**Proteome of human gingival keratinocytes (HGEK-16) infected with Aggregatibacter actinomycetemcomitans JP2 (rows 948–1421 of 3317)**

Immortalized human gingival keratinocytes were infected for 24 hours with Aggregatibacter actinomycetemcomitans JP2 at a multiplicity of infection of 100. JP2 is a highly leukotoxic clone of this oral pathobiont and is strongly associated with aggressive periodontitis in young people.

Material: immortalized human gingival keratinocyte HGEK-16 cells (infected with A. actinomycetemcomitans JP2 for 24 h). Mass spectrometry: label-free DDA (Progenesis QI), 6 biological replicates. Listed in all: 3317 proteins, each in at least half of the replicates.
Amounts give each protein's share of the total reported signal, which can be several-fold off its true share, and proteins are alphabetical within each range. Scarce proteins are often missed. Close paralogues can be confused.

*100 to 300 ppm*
Adenosine kinase (ADK); Alkyldihydroxyacetonephosphate synthase, peroxisomal (AGPS); Delta-1-pyrroline-5-carboxylate synthase (ALDH18A1); 4-trimethylaminobutyraldehyde dehydrogenase (ALDH9A1); Actin-related protein 2/3 complex subunit 1B (ARPC1B); cAMP-regulated phosphoprotein 19 (ARPP19); ATP synthase F(0) complex subunit e, mitochondrial (ATP5ME); BAG family molecular chaperone regulator 3 (BAG3); Barrier-to-autointegration factor (BANF1); 3-hydroxybutyrate dehydrogenase type 2 (BDH2); Multifunctional protein CAD (CAD); Calpastatin (CAST); MICOS complex subunit MIC19 (CHCHD3); Coatomer subunit gamma-1 (COPG1); Adapter molecule crk (CRK); Dehydrogenase/reductase SDR family member 7 (DHRS7); 116 kDa U5 small nuclear ribonucleoprotein component (EFTUD2).
ERO1-like protein alpha (ERO1A); Junctional adhesion molecule A (F11R); FAS-associated factor 2 (FAF2); Niban-like protein 1 (FAM129B); Protein FAM49B (FAM49B); Peptidyl-prolyl cis-trans isomerase FKBP9 (FKBP9); Trifunctional purine biosynthetic protein adenosine-3 (GART); Glutamate--cysteine ligase catalytic subunit (GCLC); GMP synthase [glutamine-hydrolyzing] (GMPS); MICOS complex subunit MIC60 (IMMT); Integrin alpha-V (ITGAV); Kinectin (KTN1); Mitochondrial proton/calcium exchanger protein (LETM1); Dual specificity mitogen-activated protein kinase kinase 1 (MAP2K1); DNA replication licensing factor MCM2 (MCM2); DNA replication licensing factor MCM4 (MCM4); Nucleolar protein 56 (NOP56).
Nuclear ubiquitous casein and cyclin-dependent kinase substrate 1 (NUCKS1); Nuclear pore complex protein Nup93 (NUP93); Palmitoyl-protein thioesterase 1 (PPT1); Protein arginine N-methyltransferase 5 (PRMT5); 26S proteasome non-ATPase regulatory subunit 11 (PSMD11); Prostaglandin reductase 1 (PTGR1); Rab GTPase-activating protein 1 (RABGAP1); RNA-binding protein Raly (RALY); Large ribosomal subunit protein eL29 (RPL29); Monocarboxylate transporter 1 (SLC16A1); Monocarboxylate transporter 4 (SLC16A3); Serine/arginine repetitive matrix protein 2 (SRRM2); Small ubiquitin-related modifier 1 (SUMO1); Synaptophysin-like protein 1 (SYPL1); Transcription factor A, mitochondrial (TFAM); Thioredoxin-related transmembrane protein 1 (TMX1); Twinfilin-1 (TWF1).
Zyxin (ZYX).

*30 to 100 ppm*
ATP-binding cassette sub-family E member 1 (ABCE1); ATP-binding cassette sub-family F member 1 (ABCF1); Putative protein-lysine deacylase ABHD14B (ABHD14B); Complex I assembly factor ACAD9, mitochondrial (ACAD9); Medium-chain specific acyl-CoA dehydrogenase, mitochondrial (ACADM); Very long-chain specific acyl-CoA dehydrogenase, mitochondrial (ACADVL); Acyl-coenzyme A thioesterase 9, mitochondrial (ACOT9); Acetyl-coenzyme A synthetase, cytoplasmic (ACSS2); Outer membrane protein A (ACT75_01575) from Aggregatibacter actinomycetemcomitans; Actin-like protein 6A (ACTL6A); Adenosine deaminase (ADA); Double-stranded RNA-specific adenosine deaminase (ADAR).
Formate-dependent nitrite reductase complex subunit (ADJ80_04790) from Aggregatibacter actinomycetemcomitans; Putrescine-binding periplasmic protein (ADJ80_06680) from Aggregatibacter actinomycetemcomitans; Uncharacterized protein (ADJ80_06875) from Aggregatibacter actinomycetemcomitans; Glyceraldehyde-3-phosphate dehydrogenase (ADJ80_11005) from Aggregatibacter actinomycetemcomitans; Poly(ADP-ribose) glycohydrolase ARH3 (ADPRHL2); Adenylosuccinate synthetase isozyme 2 (ADSS2); Arf-GAP domain and FG repeat-containing protein 1 (AGFG1); Aminoacyl tRNA synthase complex-interacting multifunctional protein 2 (AIMP2); Aflatoxin B1 aldehyde reductase member 2 (AKR7A2); Aldehyde dehydrogenase family 3 member A2 (ALDH3A2); Delta-1-pyrroline-5-carboxylate dehydrogenase, mitochondrial (ALDH4A1); AP-2 complex subunit beta (AP2B1).
ADP-ribosylation factor 6 (ARF6); ADP-ribosylation factor GTPase-activating protein 2 (ARFGAP2); Arfaptin-1 (ARFIP1); Rho GDP-dissociation inhibitor 2 (ARHGDIB); ADP-ribosylation factor-like protein 3 (ARL3); Actin-related protein 2/3 complex subunit 2 (ARPC2); Asparagine synthetase [glutamine-hydrolyzing] (ASNS); Argininosuccinate synthase (ASS1); ATPase family AAA domain-containing protein 3A (ATAD3A); Copper transport protein ATOX1 (ATOX1); Plasma membrane calcium-transporting ATPase 4 (ATP2B4/ATP2B2); V-type proton ATPase subunit d 1 (ATP6V0D1).
V-type proton ATPase subunit F (ATP6V1F); Ataxin-2-like protein (ATXN2L); Basal cell adhesion molecule (BCAM); Pre-mRNA-splicing factor SPF27 (BCAS2); BH3-interacting domain death agonist (BID); Protein BRICK1 (BRK1); Transcription factor BTF3 homolog 4 (BTF3L4); Calcium-binding protein 39 (CAB39); Calcyclin-binding protein (CACYBP); Caldesmon (CALD1); Calcium/calmodulin-dependent protein kinase type II subunit delta (CAMK2D); F-actin-capping protein subunit alpha-2 (CAPZA2).
Cysteine--tRNA ligase, cytoplasmic (CARS1); Catalase (CAT); Caveolin-2 (CAV2); Chromobox protein homolog 1 (CBX1); PAT complex subunit CCDC47 (CCDC47); Leukocyte surface antigen CD47 (CD47); CD82 antigen (CD82); CD99 antigen (CD99); Ceramide synthase 2 (CERS2); Anamorsin (CIAPIN1); Cold-inducible RNA-binding protein (CIRBP); Clathrin interactor 1 (CLINT1).
Methylosome subunit pICln (CLNS1A); Clathrin light chain A (CLTA); Protein cornichon homolog 4 (CNIH4); Calponin-3 (CNN3); Bifunctional coenzyme A synthase (COASY); Coatomer subunit epsilon (COPE); COP9 signalosome complex subunit 3 (COPS3); COP9 signalosome complex subunit 4 (COPS4); Cytochrome c oxidase subunit 7A-related protein, mitochondrial (COX7A2L); Copine-3 (CPNE3); Cyclic AMP-responsive element-binding protein 1 (CREB1); Beta/gamma crystallin domain-containing protein 1 (CRYBG1).
Quinone oxidoreductase (CRYZ); Casein kinase II subunit beta (CSNK2B); C-terminal-binding protein 2 (CTBP2); Protein CutA (CUTA); Cytochrome b5 (CYB5A); Cytochrome c (CYCS); Cytoplasmic FMR1-interacting protein 1 (CYFIP1); Dynactin subunit 1 (DCTN1); DNA damage-binding protein 1 (DDB1); ATP-dependent RNA helicase DDX18 (DDX18); ATP-dependent RNA helicase DDX19A (DDX19A); Probable ATP-dependent RNA helicase DDX27 (DDX27).
Probable ATP-dependent RNA helicase DDX46 (DDX46); 2,4-dienoyl-CoA reductase [(3E)-enoyl-CoA-producing], mitochondrial (DECR1); Sphingolipid delta(4)-desaturase DES1 (DEGS1); Density-regulated protein (DENR); Delta(24)-sterol reductase (DHCR24); Protein diaphanous homolog 1 (DIAPH1); Dihydrolipoyllysine-residue acetyltransferase component of pyruvate dehydrogenase complex, mitochondrial (DLAT); DnaJ homolog subfamily B member 6 (DNAJB6); DnaJ homolog subfamily C member 8 (DNAJC8); Dynamin-1-like protein (DNM1L); Dynamin-2 (DNM2); Protein Dr1 (DR1).
Desmoglein-2 (DSG2); Dual specificity protein phosphatase 3 (DUSP3); Cytoplasmic dynein 1 light intermediate chain 2 (DYNC1LI2); Dynein light chain 1, cytoplasmic (DYNLL1); Enoyl-CoA hydratase, mitochondrial (ECHS1); Endothelial differentiation-related factor 1 (EDF1); Early endosome antigen 1 (EEA1); Eukaryotic translation elongation factor 1 epsilon-1 (EEF1E1); Ephrin-B1 (EFNB1); EH domain-containing protein 2 (EHD2); Eukaryotic translation initiation factor 2A (EIF2A); Eukaryotic translation initiation factor 3 subunit H (EIF3H).
Eukaryotic translation initiation factor 3 subunit M (EIF3M); Eukaryotic translation initiation factor 4B (EIF4B); Eukaryotic translation initiation factor 4E-binding protein 1 (EIF4EBP1); Eukaryotic translation initiation factor 5 (EIF5); Elongin-B (ELOB); Enolase-phosphatase E1 (ENOPH1); Alpha-endosulfine (ENSA); Erlin-1 (ERLIN1); Erlin-2 (ERLIN2); Persulfide dioxygenase ETHE1, mitochondrial (ETHE1); Protein FAM162A (FAM162A); Protein FAM83H (FAM83H).
Protein FAM98B (FAM98B); Phenylalanine--tRNA ligase alpha subunit (FARSA); rRNA 2'-O-methyltransferase fibrillarin (FBL); Peptidyl-prolyl cis-trans isomerase FKBP10 (FKBP10); Peptidyl-prolyl cis-trans isomerase FKBP11 (FKBP11); Protein flightless-1 homolog (FLII); RNA-binding protein FXR1 (FXR1); Guanylate-binding protein 1 (GBP1); Stalled ribosome sensor GCN1 (GCN1); Glycine cleavage system H protein, mitochondrial (GCSH); Rab GDP dissociation inhibitor alpha (GDI1); Glutamine--fructose-6-phosphate aminotransferase [isomerizing] 1 (GFPT1/GFPT2).
Glia maturation factor beta (GMFB); Guanine nucleotide-binding protein G(i) subunit alpha-2 (GNAI2); Guanine nucleotide-binding protein G(i) subunit alpha-3 (GNAI3); Guanine nucleotide-binding protein G(s) subunit alpha isoforms XLas (GNAS); N-acetylglucosamine-6-sulfatase (GNS); Golgi reassembly-stacking protein 2 (GORASP2); Retinoic acid-induced protein 3 (GPRC5A); Growth factor receptor-bound protein 2 (GRB2); Glyoxylate reductase/hydroxypyruvate reductase (GRHPR); Glutathione reductase, mitochondrial (GSR); Glutathione synthetase (GSS); Glycogenin-1 (GYG1).
Histone H1.10 (H1-10); 40S ribosomal protein S15a (H3BN98); Histone deacetylase 2 (HDAC2); Haloacid dehalogenase-like hydrolase domain-containing 5 (HDHD5); Heme-binding protein 1 (HEBP1); Heme-binding protein 2 (HEBP2); Hepatocyte growth factor-regulated tyrosine kinase substrate (HGS); Adenosine 5'-monophosphoramidase HINT2 (HINT2); High mobility group protein HMGI-C (HMGA2); Heterogeneous nuclear ribonucleoprotein H2 (HNRNPH2); Heterogeneous nuclear ribonucleoprotein U-like protein 1 (HNRNPUL1); Heat shock 70 kDa protein 4L (HSPA4L).
Intercellular adhesion molecule 1 (ICAM1); Isocitrate dehydrogenase [NAD] subunit alpha, mitochondrial (IDH3A); Antiviral innate immune response effector IFIT1 (IFIT1); Interferon-induced protein with tetratricopeptide repeats 3 (IFIT3); Interleukin-18 (IL18); Interleukin-1 alpha (IL1A); Interleukin-1 beta (IL1B); Inositol monophosphatase 1 (IMPA1); Importin-4 (IPO4); Interferon regulatory factor 3 (IRF3); Interferon regulatory factor 6 (IRF6); Integrin alpha-2 (ITGA2).
Inosine triphosphate pyrophosphatase (ITPA); Kinesin light chain 1 (KLC1); Kinetochore-associated protein 1 (KNTC1); Importin subunit alpha-1 (KPNA2); Importin subunit alpha-4 (KPNA3); Importin subunit alpha-7 (KPNA6); Kynureninase (KYNU); Ragulator complex protein LAMTOR3 (LAMTOR3); La-related protein 1 (LARP1); Galectin-3-binding protein (LGALS3BP); Leucine-rich repeat-containing protein 47 (LRRC47); U6 snRNA-associated Sm-like protein LSm2 (LSM2).
U6 snRNA-associated Sm-like protein LSm3 (LSM3); U6 snRNA-associated Sm-like protein LSm6 (LSM6); Lanosterol synthase (LSS); Putative RNA-binding protein Luc7-like 2 (LUC7L2); Acyl-protein thioesterase 2 (LYPLA2); Protein LZIC (LZIC); Cation-dependent mannose-6-phosphate receptor (M6PR); Mesencephalic astrocyte-derived neurotrophic factor (MANF); Microtubule-associated protein 1 light chain 3 beta (MAP1LC3B/MAP1LC3B2); Mitochondrial antiviral-signaling protein (MAVS); DNA replication licensing factor MCM6 (MCM6); DNA replication licensing factor MCM7 (MCM7).
Malignant T-cell-amplified sequence 2 (MCTS2/MCTS1); NAD-dependent malic enzyme, mitochondrial (ME2); LRP chaperone MESD (MESD); Methionine aminopeptidase 2 (METAP2); Glutathione S-transferase 3, mitochondrial (MGST3); Malectin (MLEC); Mannosyl-oligosaccharide glucosidase (MOGS); 6.8 kDa mitochondrial proteolipid (MP68); Large ribosomal subunit protein mL49 (MRPL49); Small ribosomal subunit protein bS16m (MRPS16); mRNA turnover protein 4 homolog (MRTO4); Metastasis-associated protein MTA2 (MTA2).
Protein LYRIC (MTDH); Bifunctional methylenetetrahydrofolate dehydrogenase/cyclohydrolase, mitochondrial (MTHFD2); Myotrophin (MTPN); Myb-binding protein 1A (MYBBP1A); Myosin-10 (MYH10); Myosin light chain 6B (MYL6B); N-alpha-acetyltransferase 15, NatA auxiliary subunit (NAA15/NAA16); N-alpha-acetyltransferase 50 (NAA50); N-acetyl-D-glucosamine kinase (NAGK); NADH dehydrogenase [ubiquinone] 1 alpha subcomplex subunit 2 (NDUFA2); Acyl carrier protein, mitochondrial (NDUFAB1); NADH dehydrogenase [ubiquinone] 1 alpha subcomplex assembly factor 2 (NDUFAF2).
NADH dehydrogenase [ubiquinone] 1 beta subcomplex subunit 4 (NDUFB4); NADH dehydrogenase [ubiquinone] 1 beta subcomplex subunit 9 (NDUFB9); NADH-ubiquinone oxidoreductase 75 kDa subunit, mitochondrial (NDUFS1); NADH dehydrogenase [ubiquinone] iron-sulfur protein 6, mitochondrial (NDUFS6); NADH dehydrogenase [ubiquinone] iron-sulfur protein 8, mitochondrial (NDUFS8); Neudesin (NENF); Protein NipSnap homolog 1 (NIPSNAP1); Nucleolar and coiled-body phosphoprotein 1 (NOLC1); NPC intracellular cholesterol transporter 1 (NPC1); Puromycin-sensitive aminopeptidase (NPEPPS); Nuclear protein localization protein 4 homolog (NPLOC4); Neuroplastin (NPTN).
GTPase NRas (NRAS); Sterol-4-alpha-carboxylate 3-dehydrogenase, decarboxylating (NSDHL); NudC domain-containing protein 2 (NUDCD2); Oxidized purine nucleoside triphosphate hydrolase (NUDT1); Cleavage and polyadenylation specificity factor subunit 5 (NUDT21); ADP-ribose pyrophosphatase, mitochondrial (NUDT9); FMR1-interacting protein NUFIP2 (NUFIP2); Optineurin (OPTN); Osteoclast-stimulating factor 1 (OSTF1); Serine/threonine-protein kinase OSR1 (OXSR1); Prolyl 4-hydroxylase subunit alpha-1 (P4HA1); Prolyl 4-hydroxylase subunit alpha-2 (P4HA2).
Serine/threonine-protein kinase PAK 2 (PAK2); Palladin (PALLD); Prenylcysteine oxidase 1 (PCYOX1); Pyruvate dehydrogenase E1 component subunit alpha, somatic form, mitochondrial (PDHA1); PDZ and LIM domain protein 2 (PDLIM2); PDZ and LIM domain protein 4 (PDLIM4); Peroxisomal membrane protein PEX14 (PEX14); ATP-dependent 6-phosphofructokinase, liver type (PFKL); Profilin (PFN2); Serine/threonine-protein phosphatase PGAM5, mitochondrial (PGAM5/REV1); 6-phosphogluconolactonase (PGLS); Phosphoglucomutase-1 (PGM1).
D-3-phosphoglycerate dehydrogenase (PHGDH); 14 kDa phosphohistidine phosphatase (PHPT1); Peptidyl-prolyl cis-trans isomerase NIMA-interacting 1 (PIN1); Phosphatidylinositol transfer protein alpha isoform (PITPNA); Multifunctional procollagen lysine hydroxylase and glycosyltransferase LH3 (PLOD3); Plexin-A1 (PLXNA1/PLXNA3/PLXNA4); Protein PML (PML); Phosphomannomutase 2 (PMM2); Pyridoxine-5'-phosphate oxidase (PNPO); DNA polymerase epsilon subunit 3 (POLE3); DNA-directed RNA polymerase II subunit RPB2 (POLR2B); DNA-directed RNA polymerases I, II, and III subunit RPABC3 (POLR2H).
Serum paraoxonase/arylesterase 2 (PON2); NADPH--cytochrome P450 reductase (POR); Peptidyl-prolyl cis-trans isomerase C (PPIC); Peptidyl-prolyl cis-trans isomerase-like 1 (PPIL1); Serine/threonine-protein phosphatase PP1-alpha catalytic subunit (PPP1CA); RelA-associated inhibitor (PPP1R13L); Phostensin (PPP1R18); Protein phosphatase inhibitor 2 (PPP1R2); Prolyl endopeptidase (PREP); Pre-mRNA-processing-splicing factor 8 (PRPF8); Ribose-phosphate pyrophosphokinase 2 (PRPS2); Proteasome subunit alpha type-2 (PSMA2).
Proteasome subunit alpha type-4 (PSMA4); Proteasome subunit beta type-7 (PSMB7); Proteasome subunit beta (PSMB9); 26S proteasome non-ATPase regulatory subunit 10 (PSMD10); 26S proteasome non-ATPase regulatory subunit 13 (PSMD13); 26S proteasome non-ATPase regulatory subunit 2 (PSMD2); 26S proteasome non-ATPase regulatory subunit 8 (PSMD8); 26S proteasome non-ATPase regulatory subunit 9 (PSMD9); Prostaglandin F2 receptor negative regulator (PTGFRN); Apoptosis-associated speck-like protein containing a CARD (PYCARD); Glutamine--tRNA ligase (QARS1); Ras-related protein Rab-21 (RAB21).
Ras-related protein Rab-3D (RAB3D); Ras-related protein Rab-6A (RAB6A); Ras-related protein Rab-8A (RAB8A); UV excision repair protein RAD23 homolog A (RAD23A); Ran GTPase-activating protein 1 (RANGAP1); Ras-related protein Rap-1b (RAP1B); RNA-binding protein 14 (RBM14); RNA-binding protein 25 (RBM25); RNA-binding protein 39 (RBM39); Protein RCC2 (RCC2); Retinol dehydrogenase 11 (RDH11); ATP-dependent DNA helicase Q1 (RECQL).
Oligoribonuclease, mitochondrial (REXO2); Rho-related GTP-binding protein RhoG (RHOG); Aminopeptidase B (RNPEP); Ribulose-phosphate 3-epimerase (RPE); Large ribosomal subunit protein eL22 (RPL22); Large ribosomal subunit protein eL32 (RPL32); Large ribosomal subunit protein eL34 (RPL34); Large ribosomal subunit protein eL33 (RPL35A); Ribosomal protein eL42-like (RPL36AL); Large ribosomal subunit protein eL43 (RPL37A); 50S ribosomal protein L1 (rplA) from Aggregatibacter actinomycetemcomitans; 50S ribosomal protein L10 (rplJ) from Aggregatibacter actinomycetemcomitans.
50S ribosomal protein L7/L12 (rplL) from Aggregatibacter actinomycetemcomitans; 50S ribosomal protein L13 (rplM) from Aggregatibacter actinomycetemcomitans; 50S ribosomal protein L22 (rplV) from Aggregatibacter actinomycetemcomitans; Ribosomal protein eS27-like (RPS27L); 30S ribosomal protein S5 (rpsE) from Aggregatibacter actinomycetemcomitans; 30S ribosomal protein S7 (rpsG) from Aggregatibacter actinomycetemcomitans; 30S ribosomal protein S15 (rpsO) from Aggregatibacter actinomycetemcomitans; Ribonucleoside-diphosphate reductase subunit M2 (RRM2); Ribosomal L1 domain-containing protein 1 (RSL1D1); Scaffold attachment factor B1 (SAFB); Small COPII coat GTPase SAR1A (SAR1A); Specifically androgen-regulated gene protein (SARG).
SAP domain-containing ribonucleoprotein (SARNP); Ribosome maturation protein SBDS (SBDS); Secretory carrier-associated membrane protein 3 (SCAMP3); SCARB1 protein (SCARB1); Sec1 family domain-containing protein 1 (SCFD1); Syndecan-4 (SDC4); Succinate dehydrogenase [ubiquinone] iron-sulfur subunit, mitochondrial (SDHB/GTF3C1); Protein transport protein Sec61 subunit alpha isoform 1 (SEC61A1); Selenoprotein F (SELENOF); Selenide, water dikinase 1 (SEPHS1); Serpin B6 (SERPINB6); Plasminogen activator inhibitor 1 (SERPINE1).
Splicing factor 1 (SF1); Splicing factor 3B subunit 2 (SF3B2); Splicing factor 3B subunit 4 (SF3B4); Splicing factor 3B subunit 5 (SF3B5); Splicing factor 3B subunit 6 (SF3B6); Adapter SH3BGRL (SH3BGRL); Sigma non-opioid intracellular receptor 1 (SIGMAR1); Solute carrier family 2, facilitated glucose transporter member 1 (SLC2A1); SRA stem-loop-interacting RNA-binding protein, mitochondrial (SLIRP); STE20-like serine/threonine-protein kinase (SLK); Small acidic protein (SMAP); Structural maintenance of chromosomes protein 4 (SMC4).
Survival of motor neuron-related-splicing factor 30 (SMNDC1); Synaptosomal-associated protein 29 (SNAP29); U5 small nuclear ribonucleoprotein 200 kDa helicase (SNRNP200); U1 small nuclear ribonucleoprotein 70 kDa (SNRNP70); U1 small nuclear ribonucleoprotein A (SNRPA); Small nuclear ribonucleoprotein Sm D1 (SNRPD1); Small nuclear ribonucleoprotein F (SNRPF); Sorting nexin-2 (SNX2); Sorting nexin-3 (SNX3); Transcription factor SOX-15 (SOX15); Signal peptidase complex subunit 2 (SPCS2); Signal peptidase complex subunit 3 (SPCS3).
Spermidine synthase (SRM); Signal recognition particle 19 kDa protein (SRP19); Signal recognition particle subunit SRP54 (SRP54); Serrate RNA effector molecule homolog (SRRT); FACT complex subunit SSRP1 (SSRP1); Hsc70-interacting protein (ST13); Double-stranded RNA-binding protein Staufen homolog 1 (STAU1); Serine/threonine-protein kinase 24 (STK24); Syntaxin-18 (STX18); Succinate--CoA ligase [ADP/GDP-forming] subunit alpha, mitochondrial (SUCLG1); Switch-associated protein 70 (SWAP70); Synaptojanin-2-binding protein (SYNJ2BP).
TATA-binding protein-associated factor 2N (TAF15); Antigen peptide transporter 1 (TAP1); Antigen peptide transporter 2 (TAP2); Tapasin (TAPBP); Tubulin-folding cofactor B (TBCB); Transcription elongation factor A protein 1 (TCEA1); Treacle protein (TCOF1); Thrombospondin-1 (THBS1); Mitochondrial import inner membrane translocase subunit Tim13 (TIMM13); Mitochondrial import inner membrane translocase subunit TIM44 (TIMM44); Tight junction protein 1 (TJP1); Tight junction protein 2 (TJP2).
TLD domain-containing protein 1 (TLDC1); Transmembrane emp24 domain-containing protein 9 (TMED9); Putative divalent cation/proton antiporter TMEM165 (TMEM165); Transmembrane protein 205 (TMEM205); Protein disulfide-isomerase TMX3 (TMX3); Tenascin (TNC); Mitochondrial import receptor subunit TOM34 (TOMM34); Mitochondrial import receptor subunit TOM40 homolog (TOMM40); Mitochondrial import receptor subunit TOM5 homolog (TOMM5); Mitochondrial import receptor subunit TOM70 (TOMM70); Torsin-1A-interacting protein 1 (TOR1AIP1); Torsin-1A-interacting protein 2 (TOR1AIP2).
Tumor protein D52 (TPD52); Beta tropomyosin isoform (TPM2); Tripeptidyl-peptidase 2 (TPP2); Nucleoprotein TPR (TPR/PCM1); Trafficking protein particle complex subunit 3 (TRAPPC3); E3 ubiquitin/ISG15 ligase TRIM25 (TRIM25); Tubulin beta-3 chain (TUBB3); Tubulin gamma-1 chain (TUBG1); UDP-N-acetylhexosamine pyrophosphorylase (UAP1); Ubiquitin-like modifier-activating enzyme 6 (UBA6); Ubiquitin-conjugating enzyme E2 H (UBE2H); NEDD8-conjugating enzyme Ubc12 (UBE2M).
Nucleolar transcription factor 1 (UBTF); Regulator of nonsense transcripts 1 (UPF1); Ubiquinol-cytochrome c reductase complex assembly factor 2 (UQCC2); General vesicular transport factor p115 (USO1); Ubiquitin carboxyl-terminal hydrolase 10 (USP10); Vasodilator-stimulated phosphoprotein (VASP); Vacuolar protein sorting-associated protein 28 homolog (VPS28); Vacuolar protein sorting-associated protein 29 (VPS29); Xaa-Pro aminopeptidase 1 (XPNPEP1); 5'-3' exoribonuclease 2 (XRN2); Transcriptional coactivator YAP1 (YAP1); Synaptobrevin homolog YKT6 (YKT6).
CAAX prenyl protease 1 homolog (ZMPSTE24); BUB3-interacting and GLEBS motif-containing protein ZNF207 (ZNF207).